## PUR3 Phosphoribosylglycinamide formyltransferase, chloroplastic, Arabidopsis thaliana

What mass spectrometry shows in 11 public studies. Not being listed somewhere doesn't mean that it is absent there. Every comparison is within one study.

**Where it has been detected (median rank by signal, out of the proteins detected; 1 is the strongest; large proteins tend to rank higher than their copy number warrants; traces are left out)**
- whole plant: rank 2800 of 7500 (2 studies)
- leaf: rank 2500 of 3700 (1 study)
- seedling: rank 3200 of 5400 (3 studies, 2600 to 4400)
- seed: rank 3800 of 7800 (1 study)
- root: rank 4000 of 7800 (2 studies, 3100 to 4900)

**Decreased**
- seeds of Arabidopsis thaliana accession Col-0 | imbibed (48 h) vs freshly harvested seeds, polysomal fraction | 3× (n=3)
- Arabidopsis thaliana Col-0 plants | nitrogen starvation vs control with nitrogen | quantified only in control (n=4)
- Arabidopsis thaliana plants | nitrogen starvation vs control with nitrogen, in atg5 knockout | quantified only in atg5 control (n=4)

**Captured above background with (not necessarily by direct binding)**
- streptavidin pull-downs from 7-day-old Arabidopsis thaliana seedlings expressing TurboID-Venus-ROP6 vs streptavidin pull-downs from 7-day-old Arabidopsis thaliana seedlings expressing TurboID-YFP | TurboID-ROP6 pull-down vs TurboID-YFP alone, both mock-treated | 8.4× (n=3)